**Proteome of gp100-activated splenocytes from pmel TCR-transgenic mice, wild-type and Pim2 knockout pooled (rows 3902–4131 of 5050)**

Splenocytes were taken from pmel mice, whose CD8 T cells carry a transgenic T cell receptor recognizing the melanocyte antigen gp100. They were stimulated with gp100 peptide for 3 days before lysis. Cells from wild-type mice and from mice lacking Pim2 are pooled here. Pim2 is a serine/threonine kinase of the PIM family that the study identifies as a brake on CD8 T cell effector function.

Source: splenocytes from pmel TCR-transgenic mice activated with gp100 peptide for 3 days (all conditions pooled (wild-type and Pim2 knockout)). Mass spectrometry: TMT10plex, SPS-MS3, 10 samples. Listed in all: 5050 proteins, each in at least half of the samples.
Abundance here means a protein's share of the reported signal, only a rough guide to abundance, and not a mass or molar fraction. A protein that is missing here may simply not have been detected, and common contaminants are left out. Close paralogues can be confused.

| rank | gene | description | share (ppm) |
| --- | --- | --- | --- |
| 3902 | Fcho1 | F-BAR domain only protein 1 | 6.4 |
| 3903 | Atf2 | Cyclic AMP-dependent transcription factor ATF-2 | 6.4 |
| 3904 | Asph | Aspartyl/asparaginyl beta-hydroxylase | 6.4 |
| 3905 | Nktr | NK-tumor recognition protein | 6.4 |
| 3906 | Nfatc3 | Nuclear factor of activated T-cells, cytoplasmic 3 | 6.4 |
| 3907 | Pfkfb2/Pfkfb4/Pfkfb1 | 6-phosphofructo-2-kinase/fructose-2,6-bisphosphatase 2 | 6.4 |
| 3908 | Dynlt1 | Dynein light chain Tctex-type 1 | 6.4 |
| 3909 | Tor1a | Torsin-1A | 6.4 |
| 3910 | Casp2 | Caspase-2 | 6.4 |
| 3911 | Ifi203 | Interferon-activable protein 203 | 6.4 |
| 3912 | Trappc5 | Trafficking protein particle complex subunit 5 | 6.3 |
| 3913 | Pisd | Phosphatidylserine decarboxylase proenzyme, mitochondrial | 6.3 |
| 3914 | Spcs1 | Signal peptidase complex subunit 1 | 6.3 |
| 3915 | Mettl17 | Ribosome assembly protein METTL17, mitochondrial | 6.3 |
| 3916 | Swi5 | DNA repair protein SWI5 homolog | 6.3 |
| 3917 | Eri3 | ERI1 exoribonuclease 3 | 6.3 |
| 3918 | Nfib | Nuclear factor 1 B-type | 6.3 |
| 3919 | Bet1l | BET1-like protein | 6.3 |
| 3920 | Atxn1 | Ataxin-1 | 6.3 |
| 3921 | Exoc3 | Exocyst complex component 3 | 6.3 |
| 3922 | Klc4 | Kinesin light chain 4 | 6.3 |
| 3923 | Ppp1r21 | Protein phosphatase 1 regulatory subunit 21 | 6.3 |
| 3924 | Phf14 | PHD finger protein 14 | 6.3 |
| 3925 | Ccnb2 | G2/mitotic-specific cyclin-B2 | 6.3 |
| 3926 | Cpm | Carboxypeptidase M | 6.3 |
| 3927 | Wdr45 | WD repeat domain phosphoinositide-interacting protein 4 | 6.3 |
| 3928 | Ssh2 | Protein phosphatase Slingshot homolog 2 | 6.3 |
| 3929 | Abt1 | Activator of basal transcription 1 | 6.3 |
| 3930 | Tmem87a | Transmembrane protein 87A | 6.2 |
| 3931 | Zrsr2 | U2 small nuclear ribonucleoprotein auxiliary factor 35 kDa subunit-related protein 2 | 6.2 |
| 3932 | Alg5 | Dolichyl-phosphate beta-glucosyltransferase | 6.2 |
| 3933 | Eif1ad | Probable RNA-binding protein EIF1AD | 6.2 |
| 3934 | Tanc1 | Protein TANC1 | 6.2 |
| 3935 | Usp28 | Ubiquitin carboxyl-terminal hydrolase 28 | 6.2 |
| 3936 | Smap1 | Stromal membrane-associated protein 1 | 6.2 |
| 3937 | Wdr59 | GATOR2 complex protein WDR59 | 6.2 |
| 3938 | Kif23 | Kinesin-like protein KIF23 | 6.2 |
| 3939 | Tube1 | Tubulin epsilon chain | 6.2 |
| 3940 | Trappc6b | Trafficking protein particle complex subunit 6B | 6.2 |
| 3941 | Zyg11b | Protein zyg-11 homolog B | 6.2 |
| 3942 | Vav3 | Guanine nucleotide exchange factor VAV3 | 6.1 |
| 3943 | Pex3 | Peroxisomal biogenesis factor 3 | 6.1 |
| 3944 | Ncf4 | Neutrophil cytosol factor 4 | 6.1 |
| 3945 | Tyk2 | Non-receptor tyrosine-protein kinase TYK2 | 6.1 |
| 3946 | Aldh3a2 | Aldehyde dehydrogenase family 3 member A2 | 6.1 |
| 3947 | Kyat1 | Kynurenine--oxoglutarate transaminase 1 | 6.1 |
| 3948 | Pxk | PX domain-containing protein kinase-like protein | 6.1 |
| 3949 | Mrpl32 | Large ribosomal subunit protein bL32m | 6.1 |
| 3950 | Asb3 | Ankyrin repeat and SOCS box protein 3 | 6.1 |
| 3951 | Ankrd52 | Serine/threonine-protein phosphatase 6 regulatory ankyrin repeat subunit C | 6.1 |
| 3952 | Pus7l | Pseudouridylate synthase PUS7L | 6.1 |
| 3953 | Vps26a | Vacuolar protein sorting-associated protein 26A | 6.1 |
| 3954 | Elmo2 | Engulfment and cell motility protein 2 | 6.1 |
| 3955 | Tbp/Tbpl2 | TATA-box-binding protein | 6.1 |
| 3956 | Vps33a | Vacuolar protein sorting-associated protein 33A | 6.1 |
| 3957 | Gtf2h2 | General transcription factor IIH subunit 2 | 6.1 |
| 3958 | Eif4a2 | Eukaryotic initiation factor 4A-II | 6 |
| 3959 | Camk1d | Calcium/calmodulin-dependent protein kinase type 1D | 6 |
| 3960 | Camk2g | Calcium/calmodulin-dependent protein kinase type II subunit gamma | 6 |
| 3961 | Xiap | E3 ubiquitin-protein ligase XIAP | 6 |
| 3962 | Khdc4 | KH homology domain-containing protein 4 | 6 |
| 3963 | Abraxas1 | BRCA1-A complex subunit Abraxas 1 | 6 |
| 3964 | Usp22/Usp51 | Ubiquitin carboxyl-terminal hydrolase 22 | 6 |
| 3965 | Itgb3 | Integrin beta-3 | 6 |
| 3966 | Tbc1d9b | TBC1 domain family member 9B | 6 |
| 3967 | Sdccag8 | Serologically defined colon cancer antigen 8 homolog | 6 |
| 3968 | Rap2c/Rap2a | Ras-related protein Rap-2c | 5.9 |
| 3969 | Bnip1 | Vesicle transport protein SEC20 | 5.9 |
| 3970 | Aggf1 | Angiogenic factor with G patch and FHA domains 1 | 5.9 |
| 3971 | Chkb | Choline/ethanolamine kinase | 5.9 |
| 3972 | Slc12a4 | Solute carrier family 12 member 4 | 5.9 |
| 3973 | Atrn | Attractin | 5.9 |
| 3974 | Znrf2 | E3 ubiquitin-protein ligase ZNRF2 | 5.9 |
| 3975 | Fcrla | Fc receptor-like A | 5.9 |
| 3976 | Srgap2 | SLIT-ROBO Rho GTPase-activating protein 2 | 5.9 |
| 3977 | Ssbp2 | Single-stranded DNA-binding protein 2 | 5.9 |
| 3978 | Dgcr8 | Microprocessor complex subunit DGCR8 | 5.9 |
| 3979 | Bak1 | Bcl-2 homologous antagonist/killer | 5.9 |
| 3980 | Alg2 | Alpha-1,3/1,6-mannosyltransferase ALG2 | 5.9 |
| 3981 | Unc93b1 | Protein unc-93 homolog B1 | 5.9 |
| 3982 | Aasdhppt | L-aminoadipate-semialdehyde dehydrogenase-phosphopantetheinyl transferase | 5.9 |
| 3983 | Dusp12 | Dual specificity protein phosphatase 12 | 5.9 |
| 3984 | Ep400 | E1A-binding protein p400 | 5.9 |
| 3985 | Als2 | Alsin | 5.9 |
| 3986 | rp9 | Retinitis pigmentosa 9 protein homolog | 5.9 |
| 3987 | Ppp1r12c | Protein phosphatase 1 regulatory subunit 12C | 5.9 |
| 3988 | Nab1 | NGFI-A-binding protein 1 | 5.9 |
| 3989 | Tmem33 | Transmembrane protein 33 | 5.9 |
| 3990 | Tfb2m | Dimethyladenosine transferase 2, mitochondrial | 5.8 |
| 3991 | Dyrk1a | Dual specificity tyrosine-phosphorylation-regulated kinase 1A | 5.8 |
| 3992 | Ppp4r1 | Serine/threonine-protein phosphatase 4 regulatory subunit 1 | 5.8 |
| 3993 | Jade2 | E3 ubiquitin-protein ligase Jade-2 | 5.8 |
| 3994 | Kif3a | Kinesin-like protein KIF3A | 5.8 |
| 3995 | Chmp7 | Charged multivesicular body protein 7 | 5.8 |
| 3996 | Washc5 | WASH complex subunit 5 | 5.8 |
| 3997 | Myo1f | Unconventional myosin-If | 5.8 |
| 3998 | Abhd11 | sn-1-specific diacylglycerol lipase ABHD11 | 5.8 |
| 3999 | Ptcd2 | Pentatricopeptide repeat-containing protein 2, mitochondrial | 5.8 |
| 4000 | Pou2f2 | POU domain, class 2, transcription factor 2 | 5.8 |
| 4001 | Golm1 | Golgi membrane protein 1 | 5.8 |
| 4002 | Nfrkb | Nuclear factor related to kappa-B-binding protein | 5.8 |
| 4003 | S100pbp | S100P-binding protein | 5.8 |
| 4004 | Prkar2a | cAMP-dependent protein kinase type II-alpha regulatory subunit | 5.8 |
| 4005 | Bltp1 | Bridge-like lipid transfer protein family member 1 | 5.8 |
| 4006 | Ddhd2 | Triacylglycerol hydrolase DDHD2 | 5.8 |
| 4007 | Dennd2d | DENN domain-containing protein 2D | 5.8 |
| 4008 | Itga4 | Integrin alpha-4 | 5.7 |
| 4009 | Lpp | Lipoma-preferred partner homolog | 5.7 |
| 4010 | Gopc | Golgi-associated PDZ and coiled-coil motif-containing protein | 5.7 |
| 4011 | Odr4 | Protein odr-4 homolog | 5.7 |
| 4012 | Dnajc24 | DnaJ homolog subfamily C member 24 | 5.7 |
| 4013 | Jund | Transcription factor JunD | 5.7 |
| 4014 | Arfgap3 | ADP-ribosylation factor GTPase-activating protein 3 | 5.7 |
| 4015 | Mipep | Mitochondrial intermediate peptidase | 5.7 |
| 4016 | Galt | Galactose-1-phosphate uridylyltransferase | 5.7 |
| 4017 | Tbc1d13 | TBC1 domain family member 13 | 5.7 |
| 4018 | Polr2m | DNA-directed RNA polymerase II subunit GRINL1A | 5.7 |
| 4019 | Cdk19 | Cyclin-dependent kinase 19 | 5.7 |
| 4020 | Ralgapb | Ral GTPase-activating protein subunit beta | 5.7 |
| 4021 | Cdyl | Chromodomain Y-like protein | 5.7 |
| 4022 | Ltv1 | Protein LTV1 homolog | 5.7 |
| 4023 | Fam169b | Protein FAM169B | 5.7 |
| 4024 | Ldlrap1 | Low density lipoprotein receptor adapter protein 1 | 5.7 |
| 4025 | Arfip2 | Arfaptin-2 | 5.7 |
| 4026 | Mak16 | Protein MAK16 homolog | 5.7 |
| 4027 | Slc16a10 | Monocarboxylate transporter 10 | 5.7 |
| 4028 | Setd7 | Histone-lysine N-methyltransferase SETD7 | 5.6 |
| 4029 | Mcrip1 | Mapk-regulated corepressor-interacting protein 1 | 5.6 |
| 4030 | Mtmr12 | Myotubularin-related protein 12 | 5.6 |
| 4031 | Smarcal1 | SWI/SNF-related matrix-associated actin-dependent regulator of chromatin subfamily A-like protein 1 | 5.6 |
| 4032 | RO60 | RNA-binding protein Ro60 | 5.6 |
| 4033 | Cenpl | Centromere protein L | 5.6 |
| 4034 | Kiaa2013 | Uncharacterized protein KIAA2013 | 5.6 |
| 4035 | Wdr83 | WD repeat domain-containing protein 83 | 5.6 |
| 4036 | Skil | Ski-like protein | 5.6 |
| 4037 | Bloc1s4 | Biogenesis of lysosome-related organelles complex 1 subunit 4 | 5.6 |
| 4038 | Scyl1 | N-terminal kinase-like protein | 5.6 |
| 4039 | Paox | Peroxisomal N(1)-acetyl-spermine/spermidine oxidase | 5.6 |
| 4040 | Utp23 | rRNA-processing protein UTP23 homolog | 5.6 |
| 4041 | E2f4 | Transcription factor E2F4 | 5.6 |
| 4042 | Cdk7 | Cyclin-dependent kinase 7 | 5.6 |
| 4043 | Lin54/Tesmin | Protein lin-54 homolog | 5.5 |
| 4044 | Nipsnap2 | Protein NipSnap homolog 2 | 5.5 |
| 4045 | Carmil2 | Capping protein, Arp2/3 and myosin-I linker protein 2 | 5.5 |
| 4046 | Eeig1 | Early estrogen-induced gene 1 protein | 5.5 |
| 4047 | Ndufb7 | NADH dehydrogenase [ubiquinone] 1 beta subcomplex subunit 7 | 5.5 |
| 4048 | Rab19 | Ras-related protein Rab-19 | 5.5 |
| 4049 | Spg21 | Maspardin | 5.5 |
| 4050 | Aagab | Alpha- and gamma-adaptin-binding protein p34 | 5.5 |
| 4051 | Dnaaf10 | Dynein axonemal assembly factor 10 | 5.5 |
| 4052 | Zwint | Outer kinetochore KNL1 complex subunit ZWINT | 5.5 |
| 4053 | Flywch1 | FLYWCH-type zinc finger-containing protein 1 | 5.5 |
| 4054 | Spata13 | Spermatogenesis-associated protein 13 | 5.4 |
| 4055 | Kmt2e | Inactive histone-lysine N-methyltransferase 2E | 5.4 |
| 4056 | Stx4 | Syntaxin-4 | 5.4 |
| 4057 | Tsc22d4 | TSC22 domain family protein 4 | 5.4 |
| 4058 | Map3k4 | Mitogen-activated protein kinase kinase kinase 4 | 5.4 |
| 4059 | Tpm1 | Tropomyosin alpha-1 chain | 5.4 |
| 4060 | Rab5a | Ras-related protein Rab-5A | 5.4 |
| 4061 | Tcf25 | Ribosome quality control complex subunit TCF25 | 5.4 |
| 4062 | Ctdspl2 | CTD small phosphatase-like protein 2 | 5.4 |
| 4063 | Cdk4 | Cyclin-dependent kinase 4 | 5.4 |
| 4064 | Xrcc1 | DNA repair protein XRCC1 | 5.4 |
| 4065 | Grn | Progranulin | 5.4 |
| 4066 | Naa30 | N-alpha-acetyltransferase 30 | 5.4 |
| 4067 | Rcor3 | REST corepressor 3 | 5.4 |
| 4068 | Fam241a | Uncharacterized protein FAM241A | 5.4 |
| 4069 | Dph7 | Diphthine methyltransferase | 5.4 |
| 4070 | Znf143 | Zinc finger protein 143 | 5.4 |
| 4071 | Bltp3b | Bridge-like lipid transfer protein family member 3B | 5.3 |
| 4072 | Aldh4a1 | Delta-1-pyrroline-5-carboxylate dehydrogenase, mitochondrial | 5.3 |
| 4073 | Tmem165 | Putative divalent cation/proton antiporter TMEM165 | 5.3 |
| 4074 | Bles03 | UPF0696 protein C11orf68 homolog | 5.3 |
| 4075 | Cdk5rap2 | CDK5 regulatory subunit-associated protein 2 | 5.3 |
| 4076 | Wdr46 | WD repeat-containing protein 46 | 5.3 |
| 4077 | Nxn | Nucleoredoxin | 5.3 |
| 4078 | Stau1 | Double-stranded RNA-binding protein Staufen homolog 1 | 5.3 |
| 4079 | Fadd | FAS-associated death domain protein | 5.3 |
| 4080 | Ercc5 | DNA excision repair protein ERCC-5 | 5.3 |
| 4081 | Tmem134 | Transmembrane protein 134 | 5.3 |
| 4082 | Cdc45 | Cell division control protein 45 homolog | 5.3 |
| 4083 | Clip2 | CAP-Gly domain-containing linker protein 2 | 5.3 |
| 4084 | Kif14 | Kinesin-like protein KIF14 | 5.3 |
| 4085 | Smarcd1 | SWI/SNF-related matrix-associated actin-dependent regulator of chromatin subfamily D member 1 | 5.3 |
| 4086 | Usp16 | Ubiquitin carboxyl-terminal hydrolase 16 | 5.3 |
| 4087 | Zfyve26 | Zinc finger FYVE domain-containing protein 26 | 5.3 |
| 4088 | Smpd4 | Sphingomyelin phosphodiesterase 4 | 5.2 |
| 4089 | Pom121 | Nuclear envelope pore membrane protein POM 121 | 5.2 |
| 4090 | Slc25a51 | Mitochondrial nicotinamide adenine dinucleotide transporter SLC25A51 | 5.2 |
| 4091 | Wdr81 | WD repeat-containing protein 81 | 5.2 |
| 4092 | Akt1s1 | Proline-rich AKT1 substrate 1 | 5.2 |
| 4093 | Dnajb12 | DnaJ homolog subfamily B member 12 | 5.2 |
| 4094 | Metap2 | Methionine aminopeptidase 2 | 5.2 |
| 4095 | Q9D7E4 | UPF0449 protein C19orf25 homolog | 5.2 |
| 4096 | Rbmx | RNA-binding motif protein, X chromosome | 5.2 |
| 4097 | Cxxc1 | CXXC-type zinc finger protein 1 | 5.2 |
| 4098 | Slamf6 | SLAM family member 6 | 5.2 |
| 4099 | Pcyox1 | Prenylcysteine oxidase 1 | 5.2 |
| 4100 | Itk | Tyrosine-protein kinase ITK/TSK | 5.2 |
| 4101 | Dlg3 | Disks large homolog 3 | 5.2 |
| 4102 | Stk11ip | Serine/threonine-protein kinase 11-interacting protein | 5.2 |
| 4103 | Dpm3 | Dolichol-phosphate mannosyltransferase subunit 3 | 5.1 |
| 4104 | Cenph | Centromere protein H | 5.1 |
| 4105 | Fra10ac1 | Protein FRA10AC1 homolog | 5.1 |
| 4106 | Hint3 | Adenosine 5'-monophosphoramidase HINT3 | 5.1 |
| 4107 | Q9CRC3 | UPF0235 protein C15orf40 homolog | 5.1 |
| 4108 | Ankrd11 | Ankyrin repeat domain-containing protein 11 | 5.1 |
| 4109 | Nqo2 | Ribosyldihydronicotinamide dehydrogenase [quinone] | 5.1 |
| 4110 | Tonsl | Tonsoku-like protein | 5.1 |
| 4111 | Dph2 | 2-(3-amino-3-carboxypropyl)histidine synthase subunit 2 | 5.1 |
| 4112 | Rere | Arginine-glutamic acid dipeptide repeats protein | 5.1 |
| 4113 | Med4 | Mediator of RNA polymerase II transcription subunit 4 | 5.1 |
| 4114 | Brat1 | Integrator complex assembly factor BRAT1 | 5.1 |
| 4115 | Gng12 | Guanine nucleotide-binding protein G(I)/G(S)/G(O) subunit gamma-12 | 5.1 |
| 4116 | Snrnp27 | U4/U6.U5 small nuclear ribonucleoprotein 27 kDa protein | 5.1 |
| 4117 | Nlrx1 | NLR family member X1 | 5.1 |
| 4118 | Taf8 | Transcription initiation factor TFIID subunit 8 | 5.1 |
| 4119 | Mga | MAX gene-associated protein | 5.1 |
| 4120 | Jade3 | Protein Jade-3 | 5.1 |
| 4121 | Slc28a2 | Sodium/nucleoside cotransporter 2 | 5.1 |
| 4122 | Eif2ak4 | eIF-2-alpha kinase GCN2 | 5 |
| 4123 | Nufip1 | FMR1-interacting protein NUFIP1 | 5 |
| 4124 | Fbxl8 | F-box/LRR-repeat protein 8 | 5 |
| 4125 | Vps39 | Vam6/Vps39-like protein | 5 |
| 4126 | Scyl2 | SCY1-like protein 2 | 5 |
| 4127 | Tnfaip8 | Tumor necrosis factor alpha-induced protein 8 | 5 |
| 4128 | Ms4a1 | B-lymphocyte antigen CD20 | 5 |
| 4129 | Adam10 | Disintegrin and metalloproteinase domain-containing protein 10 | 5 |
| 4130 | Morf4l2 | Mortality factor 4-like protein 2 | 5 |
| 4131 | Ecsit | Evolutionarily conserved signaling intermediate in Toll pathway, mitochondrial | 5 |